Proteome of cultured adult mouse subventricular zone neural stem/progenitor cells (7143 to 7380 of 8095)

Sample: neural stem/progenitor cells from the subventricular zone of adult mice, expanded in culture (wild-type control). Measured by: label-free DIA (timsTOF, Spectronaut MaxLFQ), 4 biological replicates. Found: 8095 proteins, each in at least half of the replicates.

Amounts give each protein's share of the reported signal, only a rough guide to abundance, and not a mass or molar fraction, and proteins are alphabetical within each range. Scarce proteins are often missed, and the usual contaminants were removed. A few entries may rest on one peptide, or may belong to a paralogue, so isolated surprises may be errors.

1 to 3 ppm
Alpha/beta hydrolase domain-containing protein 17A (Abhd17a) [Q99JW1]; Manganese-dependent ADP-ribose/CDP-alcohol diphosphatase (Adprm) [Q99KS6]; Arf-GAP with GTPase, ANK repeat and PH domain-containing protein 2 (Agap2) [Q3UHD9]; A-kinase anchor protein 7 isoform alpha (Akap7) [O55074]; Aldo-keto reductase family 1 member C13 (Akr1c13) [Q8VC28]; UDP-N-acetylglucosamine transferase subunit ALG14 (Alg14) [Q9D081]; Alpha-ketoglutarate-dependent dioxygenase alkB homolog 4 (Alkbh4) [Q9D8F1]; AP-3 complex subunit sigma-2 (Ap3s2) [Q8BSZ2]; Amyloid-beta A4 precursor protein-binding family A member 3 (Apba3) [O88888]; Rho GTPase-activating protein 10 (Arhgap10) [Q6Y5D8]; Sarcoplasmic/endoplasmic reticulum calcium ATPase regulator ARLN (Arln) [Q99M08]; Cyclic AMP-dependent transcription factor ATF-7 (Atf7) [Q8R0S1]; BBSome complex member BBS1 (Bbs1) [Q3V3N7]; B-cell CLL/lymphoma 9 protein (Bcl9) [Q9D219]; Basic helix-loop-helix ARNT-like protein 1 (Bmal1) [Q9WTL8]; Protein aurora borealis (Bora) [Q8BS90]; Bromodomain and PHD finger-containing protein 3 (Brpf3) [B2KF05]; Coiled-coil domain-containing protein 15 (Ccdc15) [Q8C9M2]; Coiled-coil domain-containing protein 92 (Ccdc92) [Q8VDN4]; CD151 antigen (Cd151) [O35566]; Sororin (Cdca5) [Q9CPY3]; CDAN1-interacting nuclease 1 (Cdin1) [Q3U4G0]; Histone H3-like centromeric protein A (Cenpa) [O35216]; Centromere protein O (Cenpo) [Q8K015]; Centromere protein P (Cenpp) [Q9CZ92]; Centrosomal protein of 57 kDa (Cep57) [Q8CEE0]; Centrosomal protein of 72 kDa (Cep72) [Q9D3R3].
Ceramide synthase 6 (Cers6) [Q8C172]; Cilia- and flagella-associated protein 300 (Cfap300) [Q8CC70]; Mitochondrial intermembrane space import and assembly protein 40 (Chchd4) [Q8VEA4]; Rab proteins geranylgeranyltransferase component A 2 (Chml) [Q9QZD5]; Muscarinic acetylcholine receptor M3 (Chrm3) [Q9ERZ3]; Cx9C motif-containing protein 4 (Cmc4) [Q61908]; Calponin-2 (Cnn2) [Q08093]; Collagen alpha-2(V) chain (Col5a2) [Q3U962]; Coenzyme Q-binding protein COQ10 homolog B, mitochondrial (Coq10b) [Q3THF9]; Centrosomal P4.1-associated protein (Cpap) [Q569L8]; Cysteine-rich motor neuron 1 protein (Crim1) [Q9JLL0]; Beta-catenin-interacting protein 1 (Ctnnbip1) [Q9JJN6]; Cytoplasmic FMR1-interacting protein 2 (Cyfip2) [Q5SQX6]; Leukotriene-B4 omega-hydroxylase 3 (Cyp4f14) [Q9EP75]; Uncharacterized protein C6orf47 homolog (D17h6s53e) [Q9Z1R4]; Death-associated protein kinase 1 (Dapk1) [Q80YE7]; DCN1-like protein 3 (Dcun1d3) [Q8K0V2]; Protein DGCR6 (Dgcr6) [O35347]; Diacylglycerol kinase alpha (Dgka) [O88673]; GTP-binding protein Di-Ras2 (Diras2) [Q5PR73]; Dedicator of cytokinesis protein 3 (Dock3) [Q8CIQ7]; Transcription factor E2F5 (E2f5) [Q61502]; Enoyl-CoA hydratase domain-containing protein 2, mitochondrial (Echdc2) [Q3TLP5]; ER degradation-enhancing alpha-mannosidase-like protein 2 (Edem2) [Q8BJT9]; ELMO domain-containing protein 2 (Elmod2) [Q8BGF6]; EGF domain-specific O-linked N-acetylglucosamine transferase (Eogt) [Q8BYW9]; DNA excision repair protein ERCC-6 (Ercc6) [F8VPZ5].
DNA excision repair protein ERCC-8 (Ercc8) [Q8CFD5]; N-acetyltransferase ESCO2 (Esco2) [Q8CIB9]; Protein phosphatase EYA4 (Eya4) [Q9Z191]; Protein FAM117B (Fam117b) [Q3U3E2]; Protein FAM135A (Fam135a) [Q6NS59]; Protein FAM204A (Fam204a) [Q8C6C7]; Protocadherin Fat 3 (Fat3) [Q8BNA6]; F-box only protein 10 (Fbxo10) [Q7TQF2]; Forkhead box protein J3 (Foxj3) [Q8BUR3]; Follistatin-related protein 1 (Fstl1) [Q62356]; GDP-fucose protein O-fucosyltransferase 3 (Fut10) [Q5F2L2]; Frizzled-10 (Fzd10) [Q8BKG4]; GATA zinc finger domain-containing protein 1 (Gatad1) [Q920S3]; Glycerophosphoinositol inositolphosphodiesterase GDPD2 (Gdpd2) [Q9ESM6]; Guanine nucleotide-binding protein G(o) subunit alpha (Gnao1) [P18872]; G patch domain-containing protein 2 (Gpatch2) [Q7TQC7]; GRAM domain-containing protein 2B (Gramd2b) [Q6PEM6]; HIG1 domain family member 2A (Higd2a) [Q9CQJ1]; Biotin--protein ligase (Hlcs) [Q920N2]; BLOC-2 complex member HPS5 (Hps5) [P59438]; Intraflagellar transport protein 25 homolog (Ift25) [Q9D6H2]; Inhibitor of growth protein 1 (Ing1) [Q9QXV3]; Insulin-induced gene 1 protein (Insig1) [Q8BGI3]; Inositol polyphosphate multikinase (Ipmk) [Q7TT16]; IQ motif and SEC7 domain-containing protein 2 (Iqsec2) [Q5DU25]; Integrin beta-1-binding protein 1 (Itgb1bp1) [O35671]; Junctional cadherin 5-associated protein (Jcad) [Q5DTX6].
Josephin-1 (Josd1) [Q9DBJ6]; Josephin-2 (Josd2) [Q9CR30]; Kelch repeat and BTB domain-containing protein 8 (Kbtbd8) [Q3UQV5]; Potassium voltage-gated channel subfamily A member 10 (Kcna10) [B2RQA1]; Lysine-specific demethylase 6B (Kdm6b) [Q5NCY0]; Bifunctional peptidase and arginyl-hydroxylase JMJD5 (Kdm8) [Q9CXT6]; Protein KHNYN (Khnyn) [Q80U38]; UPF0606 protein KIAA1549 (Kiaa1549) [Q68FD9]; Kinesin-like protein KIFC3 (Kifc3) [O35231]; Krueppel-like factor 3 (Klf3) [Q60980]; Kelch-like protein 23 (Klhl23) [Q6GQU2]; Kelch-like protein 26 (Klhl26) [Q8BGY4]; Lethal(3)malignant brain tumor-like protein 2 (L3mbtl2) [P59178]; Lebercilin (Lca5) [Q80ST9]; Phosphatidate phosphatase LPIN3 (Lpin3) [Q99PI4]; Leucine-rich repeat and calponin homology domain-containing protein 1 (Lrch1) [P62046]; Ligand-dependent nuclear receptor-interacting factor 1 (Lrif1) [Q8CDD9]; Leucine-rich repeat-containing protein 14 (Lrrc14) [Q8VC16]; U7 snRNA-associated Sm-like protein LSm10 (Lsm10) [Q8QZX5]; Latent-transforming growth factor beta-binding protein 3 (Ltbp3) [Q61810]; MAP7 domain-containing protein 2 (Map7d2) [A2AG50]; MAP kinase-activated protein kinase 3 (Mapkapk3) [Q3UMW7]; MAP kinase-activated protein kinase 5 (Mapkapk5) [O54992]; MAM domain-containing glycosylphosphatidylinositol anchor protein 1 (Mdga1) [Q0PMG2]; Microfibril-associated glycoprotein 3 (Mfap3) [Q922T2]; Midnolin (Midn) [Q3TPJ7]; Mitochondrial dynamics protein MID51 (Mief1) [Q8BGV8].
Cyanocobalamin reductase / alkylcobalamin dealkylase (Mmachc) [Q9CZD0]; Cobalamin trafficking protein CblD (Mmadhc) [Q99LS1]; MOB kinase activator 3A (Mob3a) [Q8BSU7]; MSL complex subunit 3 (Msl3) [Q9WVG9]; Myc proto-oncogene protein (Myc) [P01108]; Myogenesis-regulating glycosidase (Myorg) [Q69ZQ1]; N-alpha-acetyltransferase 80 (Naa80) [Q9R123]; NEDD4 family-interacting protein 1 (Ndfip1) [Q8R0W6]; NEDD4 family-interacting protein 2 (Ndfip2) [Q91ZP6]; Neurofilament medium polypeptide (Nefm) [P08553]; Serine/threonine-protein kinase Nek1 (Nek1) [P51954]; Nucleolus and neural progenitor protein (Nepro) [Q8R2U2]; Non-homologous end-joining factor 1 (Nhej1) [Q3KNJ2]; Serine/threonine-protein kinase NLK (Nlk) [O54949]; NAD(P) transhydrogenase, mitochondrial (Nnt) [Q61941]; Nuclear receptor subfamily 2 group E member 1 (Nr2e1) [Q64104]; Protein N-terminal glutamine amidohydrolase (Ntaq1) [Q80WB5]; m7GpppN-mRNA hydrolase NUDT17 (Nudt17) [Q9CWD3]; Olfactomedin-like protein 2B (Olfml2b) [Q3V1G4]; Oligophrenin-1 (Ophn1) [Q99J31]; Optineurin (Optn) [Q8K3K8]; Calcium release-activated calcium channel protein 1 (Orai1) [Q8BWG9]; Endoplasmic reticulum protein SC65 (P3h4) [Q8K2B0]; Transmembrane prolyl 4-hydroxylase (P4htm) [Q8BG58]; Membrane progestin receptor beta (Paqr8) [Q80ZE5]; Period circadian protein homolog 2 (Per2) [O54943]; GPI-N-acetylgalactosamine transferase PGAP4 (Pgap4) [Q91YV9].
PHD finger protein 12 (Phf12) [Q5SPL2]; PHD finger protein 20 (Phf20) [Q8BLG0]; Pleckstrin homology-like domain family A member 3 (Phlda3) [Q9WV95]; p53-induced death domain-containing protein 1 (Pidd1) [Q9ERV7]; GPI ethanolamine phosphate transferase 3, catalytic subunit (Pigo) [Q9JJI6]; Group XIIA secretory phospholipase A2 (Pla2g12a) [Q9EPR2]; 1-phosphatidylinositol 4,5-bisphosphate phosphodiesterase epsilon-1 (Plce1) [Q8K4S1]; Pleckstrin homology domain-containing family A member 3 (Plekha3) [Q9ERS4]; Plastin-1 (Pls1) [Q3V0K9]; Plexin-B3 (Plxnb3) [Q9QY40]; POC1 centriolar protein homolog B (Poc1b) [Q8BHD1]; Podocalyxin (Podxl) [Q9R0M4]; Proline-rich protein 3 (Prr3) [Q811B5]; Prostaglandin F2 receptor negative regulator (Ptgfrn) [Q9WV91]; Tyrosine-protein phosphatase non-receptor type 4 (Ptpn4) [Q9WU22]; Probable peptidyl-tRNA hydrolase (Ptrh1) [Q8BW00]; Uncharacterized protein KIAA1143 homolog (Q8K039); Protein C19orf12 homolog (Q8WUR0); Uncharacterized protein C8orf76 homolog (Q9D2X8); Ran-binding protein 17 (Ranbp17) [Q99NF8]; Ribonucleoprotein PTB-binding 2 (Raver2) [Q7TPD6]; RNA-binding protein 20 (Rbm20) [Q3UQS8]; DNA repair protein REV1 (Rev1) [Q920Q2]; Regulator of G-protein signaling 7-binding protein (Rgs7bp) [Q8BQP9]; Rhomboid domain-containing protein 3 (Rhbdd3) [Q8BP97]; Rho-related GTP-binding protein RhoB (Rhob) [P62746]; Regulating synaptic membrane exocytosis protein 4 (Rims4) [P60191].
GTP-binding protein Rit1 (Rit1) [P70426]; E3 ubiquitin-protein transferase RMND5B (Rmnd5b) [Q91YQ7]; E3 ubiquitin-protein ligase RNF4 (Rnf4) [Q9QZS2]; E3 ubiquitin-protein ligase RNFT1 (Rnft1) [Q9DCN7]; Sentrin-specific protease 8 (Senp8) [Q9D2Z4]; Serine incorporator 1 (Serinc1) [Q9QZI8]; Serine incorporator 3 (Serinc3) [Q9QZI9]; Serpin B6 (Serpinb6) [Q60854]; Sestrin-1 (Sesn1) [P58006]; N-lysine methyltransferase SETD6 (Setd6) [Q9CWY3]; Scm-like with four MBT domains protein 1 (Sfmbt1) [Q9JMD1]; Protein shisa-4 (Shisa4) [Q8CA71]; SH3KBP1-binding protein 1 (Shkbp1) [Q6P7W2]; E3 ubiquitin-protein ligase SIAH1A (Siah1a/Siah1b) [P61092]; SUMO-interacting motif-containing protein 1 (Simc1) [E9Q6E9]; Histone RNA hairpin-binding protein (Slbp) [P97440]; Solute carrier family 15 member 2 (Slc15a2) [Q9ES07]; Long-chain fatty acid transport protein 6 (Slc27a6) [E9Q9W4]; UDP-galactose translocator (Slc35a2) [Q9R0M8]; Nucleotide sugar transporter SLC35B4 (Slc35b4) [Q8CIA5]; Solute carrier family 41 member 2 (Slc41a2) [Q8BYR8]; Proton-coupled folate transporter (Slc46a1) [Q6PEM8]; Anion exchange protein 2 (Slc4a2) [P13808]; Sodium- and chloride-dependent creatine transporter 1 (Slc6a8) [Q8VBW1]; SLIT and NTRK-like protein 5 (Slitrk5) [Q810B7]; SWI/SNF-related matrix-associated actin-dependent regulator of chromatin subfamily D member 2 (Smarcd2) [Q99JR8]; Small integral membrane protein 14 (Smim14) [Q91VT8].
Spermine oxidase (Smox) [Q99K82]; E3 ubiquitin-protein ligase SMURF2 (Smurf2) [A2A5Z6]; SNF-related serine/threonine-protein kinase (Snrk) [Q8VDU5]; Sorting nexin-10 (Snx10) [Q9CWT3]; Transcription factor Sp2 (Sp2) [Q9D2H6]; Striated muscle-specific serine/threonine-protein kinase (Speg) [Q62407]; Spindlin interactor and repressor of chromatin-binding protein (Spindoc) [Q05AH6]; Sterol regulatory element-binding protein 1 (Srebf1) [Q9WTN3]; Afadin- and alpha-actinin-binding protein (Ssx2ip) [Q8VC66]; Suppressor of tumorigenicity 7 protein-like (St7l) [Q8K4P7]; Alpha-N-acetylneuraminide alpha-2,8-sialyltransferase (St8sia1) [Q64687]; Transcription factor SPT20 homolog (Supt20h) [Q7TT00]; Synaptoporin (Synpr) [Q8BGN8]; TBC1 domain family member 31 (Tbc1d31) [Q6NXY1]; Transforming growth factor beta regulator 1 (Tbrg1) [Q3UB74]; Teneurin-3 (Tenm3) [Q9WTS6]; Testis-expressed protein 2 (Tex2) [Q6ZPJ0]; Bax inhibitor 1 (Tmbim6) [Q9D2C7]; BOS complex subunit TMEM147 (Tmem147) [Q9CQG6]; Endosomal/lysosomal proton channel TMEM175 (Tmem175) [Q9CXY1]; Transmembrane and ubiquitin-like domain-containing protein 2 (Tmub2) [Q3V209]; BTB/POZ domain-containing adapter for CUL3-mediated RhoA degradation protein 2 (Tnfaip1) [O70479]; Tumor necrosis factor receptor superfamily member 10B (Tnfrsf10b) [Q9QZM4]; Trinucleotide repeat-containing gene 18 protein (Tnrc18) [Q80WC3]; TRAF3-interacting protein 1 (Traf3ip1) [Q149C2]; Transient receptor potential cation channel subfamily M member 7 (Trpm7) [Q923J1]; Tetraspanin-15 (Tspan15) [F7BWT7].
Tetraspanin-5 (Tspan5) [P62080]; Tubulin alpha chain-like 3 (Tubal3) [Q3UX10]; Ubiquitin-like protein 3 (Ubl3) [Q9Z2M6]; Ufm1-specific protease 1 (Ufsp1) [Q9CZP0]; Serine/threonine-protein kinase ULK3 (Ulk3) [Q3U3Q1]; Ubiquinol-cytochrome c reductase complex assembly factor 5 (Uqcc5) [Q8C1Q6]; Ubiquitin carboxyl-terminal hydrolase 12 (Usp12) [Q9D9M2]; Guanine nucleotide exchange factor VAV2 (Vav2) [Q60992]; WD repeat domain phosphoinositide-interacting protein 1 (Wipi1) [Q8R3E3]; Protein WWC2 (Wwc2) [Q6NXJ0]; Endoribonuclease YbeY (Ybey) [Q8CAV0]; Zinc finger and BTB domain-containing protein 17 (Zbtb17) [Q60821]; Zinc finger CCCH-type antiviral protein 1-like (Zc3hav1l) [Q8BFR1]; Zinc finger protein 64 (Zfp64) [Q99KE8]; Zinc finger protein 263 (Znf263) [Q8CF60]; Zinc finger protein 316 (Znf316) [Q6PGE4]; Zinc finger protein 48 (Znf48) [Q3US17]; Zinc finger protein 496 (Znf496) [Q5SXI5]; Zinc finger protein 507 (Znf507) [Q6ZPY5]; Zinc finger protein 518B (Znf518b) [B2RRE4]; Zinc finger protein 639 (Znf639) [Q99KZ6]; Zinc finger protein 703 (Znf703) [P0CL69].